Siberian sturgeon spermatozoa after methanol cryopreservation compared with fresh sperm

Semen from adult Siberian sturgeon (Acipenser baerii) was either used fresh or frozen with methanol as the cryoprotectant and thawed. Spermatozoa were then washed and their proteins compared by label-free proteomics. Freezing and thawing damage sperm membranes and can cause proteins to leak out of the cells.

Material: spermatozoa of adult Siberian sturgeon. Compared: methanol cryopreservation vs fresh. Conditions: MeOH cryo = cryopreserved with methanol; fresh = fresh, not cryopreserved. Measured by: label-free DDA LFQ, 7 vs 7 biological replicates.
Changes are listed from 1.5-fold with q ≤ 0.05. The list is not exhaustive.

Of 889 proteins tested, 7 were higher and 23 lower in “MeOH cryo” than in “fresh”.

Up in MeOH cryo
gene_or_accession	protein	factor	replicates_agreeing
APD80447.1	ATP synthase F0 subunit 8 (mitochondrion)	1.9x	2/2
XP_034758503.1	phosphoglycerate kinase 1-like	1.8x	6/7
XP_034782219.1	phosphate carrier protein, mitochondrial-like	1.7x	6/7
XP_034762094.1	CAAX prenyl protease 1 homolog	1.7x	7/7
XP_033869521.1	ADP-ribosylation factor-like protein 9	1.6x	3/3
XP_034762514.1	mitochondrial carnitine/acylcarnitine carrier protein-like	1.5x	4/4
XP_034764820.1	dynamin-1	1.5x	4/5

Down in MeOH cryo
id	name	factor	replicates_agreeing
XP_033870063.2	UPF0602 protein C4orf47 homolog	3.3x	6/6
XP_033855796.2	vimentin-like	2.5x	4/4
XP_033871786.1	histone H2A.Z	2.3x	6/7
XP_033883449.2	lymphocyte expansion molecule-like	2.2x	7/7
XP_033897998.1	histone H2B 3-like	2.1x	7/7
XP_034765227.1	EF-hand calcium-binding domain-containing protein 3-like	1.9x	5/5
XP_034766017.1	tropomyosin alpha-3 chain isoform X11	1.9x	7/7
XP_033854726.1	fatty acid binding protein 4a	1.8x	3/3
XP_033900445.1	acyl-CoA-binding protein-like isoform X1	1.8x	7/7
XP_033879063.2	60 kDa heat shock protein, mitochondrial-like	1.7x	6/6
XP_034775977.1	histidine triad nucleotide-binding protein 1-like isoform X2	1.7x	7/7
XP_033911343.2	uncharacterized protein LOC117433317	1.6x	6/7
XP_034762573.1	fatty acid-binding protein, heart-like	1.6x	5/5
XP_034762046.1	NEDD8-activating enzyme E1 catalytic subunit isoform X3	1.6x	2/2
XP_034764929.1	peptidyl-prolyl cis-trans isomerase-like 3	1.6x	3/3
XP_033902264.1	ran-specific GTPase-activating protein-like	1.6x	7/7
XP_033898608.2	diacylglycerol O-acyltransferase 1-like	1.6x	6/7
XP_034783125.1	cofilin-2 isoform X2	1.6x	7/7
XP_033879726.2	tissue alpha-L-fucosidase-like	1.5x	3/3
XP_033900037.1	alpha-aspartyl dipeptidase isoform X1	1.5x	6/6
XP_033913498.1	L-lactate dehydrogenase A chain	1.5x	7/7
XP_033905910.2	glyoxalase domain-containing protein 4-like	1.5x	6/6
XP_034780998.1	bis(5-nucleosyl)-tetraphosphatase [asymmetrical]-like isoform X2	1.5x	7/7

Core histones H2A.Z and H2B are lower after methanol freezing, as are the acyl-CoA-binding protein and heart- and adipocyte-type fatty acid-binding proteins. Most changes are below twofold.